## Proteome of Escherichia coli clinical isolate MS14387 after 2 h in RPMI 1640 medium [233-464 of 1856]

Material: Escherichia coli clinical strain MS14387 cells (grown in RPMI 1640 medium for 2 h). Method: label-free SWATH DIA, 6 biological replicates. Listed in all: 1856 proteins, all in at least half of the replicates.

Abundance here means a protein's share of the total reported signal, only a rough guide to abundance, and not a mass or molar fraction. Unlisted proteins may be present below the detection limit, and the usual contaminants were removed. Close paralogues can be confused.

| Rank | Gene | Abundance (ppm) |
| --- | --- | --- |
| 233 | pheT | 830 |
| 234 | elaB | 830 |
| 235 | ygfZ | 830 |
| 236 | acuI | 820 |
| 237 | rpoD | 810 |
| 238 | glmS | 810 |
| 239 | hslU | 810 |
| 240 | glpD | 810 |
| 241 | ackA | 800 |
| 242 | hdeB | 790 |
| 243 | rraA | 790 |
| 244 | serC | 790 |
| 245 | gcvT | 790 |
| 246 | yahK | 790 |
| 247 | galU | 790 |
| 248 | sspA | 780 |
| 249 | ppiD | 780 |
| 250 | proS | 770 |
| 251 | yehZ | 760 |
| 252 | kdsA | 760 |
| 253 | rpiA | 760 |
| 254 | trhP | 750 |
| 255 | accD | 750 |
| 256 | atpG | 750 |
| 257 | slyD | 750 |
| 258 | gyrA | 750 |
| 259 | pheS | 740 |
| 260 | gfcE | 740 |
| 261 | pepB | 730 |
| 262 | pyrI | 730 |
| 263 | yajQ | 730 |
| 264 | hemL | 730 |
| 265 | frr | 730 |
| 266 | bamA | 720 |
| 267 | glnS | 710 |
| 268 | spy | 710 |
| 269 | nuoF | 700 |
| 270 | uspG | 700 |
| 271 | kbl | 700 |
| 272 | ybhB | 700 |
| 273 | rpsQ | 700 |
| 274 | recA | 690 |
| 275 | gyrB | 690 |
| 276 | artI | 690 |
| 277 | minD | 680 |
| 278 | atpF | 680 |
| 279 | ahpF | 670 |
| 280 | accA | 670 |
| 281 | ygiN | 670 |
| 282 | bamC | 660 |
| 283 | hflK | 660 |
| 284 | hldE | 660 |
| 285 | mlaC | 660 |
| 286 | sodC | 660 |
| 287 | metG | 660 |
| 288 | rpmA | 660 |
| 289 | narH | 660 |
| 290 | dapA | 650 |
| 291 | lysS | 650 |
| 292 | accC | 650 |
| 293 | ppc | 630 |
| 294 | yebC | 630 |
| 295 | yccJ | 630 |
| 296 | dsbA | 630 |
| 297 | nusG | 630 |
| 298 | gldA | 630 |
| 299 | tolB | 630 |
| 300 | ispG | 620 |
| 301 | ivy | 620 |
| 302 | uspD | 610 |
| 303 | rplP | 610 |
| 304 | sthA | 600 |
| 305 | yegP | 600 |
| 306 | rimK | 600 |
| 307 | P32132 | 600 |
| 308 | ynhG | 600 |
| 309 | glmM | 590 |
| 310 | rpsN | 590 |
| 311 | purT | 590 |
| 312 | ydfG | 590 |
| 313 | hemX | 590 |
| 314 | metK | 590 |
| 315 | rpoZ | 590 |
| 316 | curA | 580 |
| 317 | purD | 580 |
| 318 | speB | 570 |
| 319 | fklB | 570 |
| 320 | msyB | 570 |
| 321 | ybiB | 570 |
| 322 | potD | 570 |
| 323 | dppA | 570 |
| 324 | deoC | 560 |
| 325 | hinT | 560 |
| 326 | mreB | 560 |
| 327 | eda | 560 |
| 328 | zwf | 560 |
| 329 | ansB | 550 |
| 330 | rpmF | 550 |
| 331 | qorA | 550 |
| 332 | acs | 550 |
| 333 | maoP | 550 |
| 334 | trpA | 550 |
| 335 | nirB | 540 |
| 336 | panC | 540 |
| 337 | bcp | 540 |
| 338 | gltX | 540 |
| 339 | pepA | 540 |
| 340 | ybaY | 540 |
| 341 | crp | 540 |
| 342 | hflC | 530 |
| 343 | ilvD | 530 |
| 344 | yeaG | 530 |
| 345 | yaeH | 530 |
| 346 | secA | 530 |
| 347 | frdB | 520 |
| 348 | purF | 520 |
| 349 | pepQ | 520 |
| 350 | dmsA | 510 |
| 351 | trxB | 510 |
| 352 | metQ | 510 |
| 353 | gpmI | 510 |
| 354 | ydbK | 510 |
| 355 | deoA | 510 |
| 356 | nadE | 500 |
| 357 | degQ | 500 |
| 358 | fabD | 500 |
| 359 | modA | 490 |
| 360 | grpE | 490 |
| 361 | pfkB | 490 |
| 362 | dacA | 480 |
| 363 | bamB | 480 |
| 364 | mdoG | 480 |
| 365 | topA | 480 |
| 366 | folP | 470 |
| 367 | gmhA | 470 |
| 368 | infC | 470 |
| 369 | greA | 470 |
| 370 | acrB | 460 |
| 371 | sra | 460 |
| 372 | dcrB | 460 |
| 373 | polA | 460 |
| 374 | ssb | 460 |
| 375 | copA | 460 |
| 376 | dksA | 450 |
| 377 | tcyJ | 450 |
| 378 | cpdB | 450 |
| 379 | raiA | 450 |
| 380 | malE | 450 |
| 381 | yhhX | 440 |
| 382 | fabF | 440 |
| 383 | argS | 440 |
| 384 | ybeL | 440 |
| 385 | asd | 440 |
| 386 | rnr | 430 |
| 387 | tyrS | 430 |
| 388 | yhhA | 430 |
| 389 | galM | 430 |
| 390 | manA | 430 |
| 391 | yqhD | 420 |
| 392 | ygaM | 420 |
| 393 | yeaD | 420 |
| 394 | ychF | 420 |
| 395 | uxuA | 420 |
| 396 | nrdA | 420 |
| 397 | galF | 420 |
| 398 | nagB | 420 |
| 399 | purM | 410 |
| 400 | secB | 410 |
| 401 | napA | 410 |
| 402 | proA | 410 |
| 403 | yajC | 410 |
| 404 | efp | 410 |
| 405 | carA | 410 |
| 406 | gabD | 410 |
| 407 | clpX | 410 |
| 408 | hisS | 410 |
| 409 | ybhG | 400 |
| 410 | tolC | 400 |
| 411 | atpH | 400 |
| 412 | pyrC | 400 |
| 413 | narL | 400 |
| 414 | pepT | 400 |
| 415 | moaB | 400 |
| 416 | ydeN | 400 |
| 417 | fadH | 400 |
| 418 | glpA | 390 |
| 419 | ybiS | 390 |
| 420 | rpe | 390 |
| 421 | lrp | 390 |
| 422 | yajO | 380 |
| 423 | grxD | 380 |
| 424 | serA | 370 |
| 425 | maeA | 370 |
| 426 | fabH | 370 |
| 427 | ahr | 370 |
| 428 | prfB | 370 |
| 429 | pepP | 370 |
| 430 | gstA | 370 |
| 431 | nuoB | 370 |
| 432 | surA | 370 |
| 433 | pstS | 370 |
| 434 | yhbO | 370 |
| 435 | gltB | 370 |
| 436 | clpA | 360 |
| 437 | treA | 360 |
| 438 | pmbA | 350 |
| 439 | ffh | 350 |
| 440 | trpS | 350 |
| 441 | tdh | 350 |
| 442 | otsA | 350 |
| 443 | glmU | 350 |
| 444 | fbp | 350 |
| 445 | tmaR | 350 |
| 446 | bamD | 350 |
| 447 | yqjG | 350 |
| 448 | ybeZ | 340 |
| 449 | iscS | 340 |
| 450 | ribE | 340 |
| 451 | rhlB | 340 |
| 452 | ddlA | 340 |
| 453 | mdtE | 340 |
| 454 | ppnN | 340 |
| 455 | clpP | 340 |
| 456 | pyrH | 340 |
| 457 | trpB | 330 |
| 458 | mfd | 330 |
| 459 | malP | 330 |
| 460 | yccU | 330 |
| 461 | phoP | 330 |
| 462 | lptD | 330 |
| 463 | glgA | 320 |
| 464 | selD | 320 |